**Sus scrofa Protein tyrosine phosphatase mitochondrial 1 (PTPMT1)**

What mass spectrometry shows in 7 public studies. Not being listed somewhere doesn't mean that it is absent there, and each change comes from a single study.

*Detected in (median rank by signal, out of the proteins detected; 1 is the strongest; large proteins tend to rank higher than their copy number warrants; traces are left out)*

- heart: no. 680 of 2400 (1 study)
- right atrium: no. 1600 of 5200 (1 study)
- right ventricle: no. 1600 of 5000 (1 study)
- left atrium: no. 1700 of 5200 (1 study)
- left ventricle: no. 1800 of 5000 (1 study)
- anterior pituitary cells: no. 2400 of 6400 (1 study)
- longissimus dorsi muscle: no. 2600 of 5100 (1 study)
- caudate nucleus: no. 3100 of 5100 (1 study)
- liver: no. 3700 of 5600 (1 study)
- pancreatic ductal organoids: no. 5000 of 8300 (1 study)

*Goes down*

- 6 months vs 0 months old, large-body Lijiang pigs [longissimus dorsi muscle of large-body Lijiang pigs]: 4.1× (n=3)
- 6 months vs 0 months old, small-body Lijiang pigs [longissimus dorsi muscle of small-body Lijiang pigs]: 3.8× (n=3)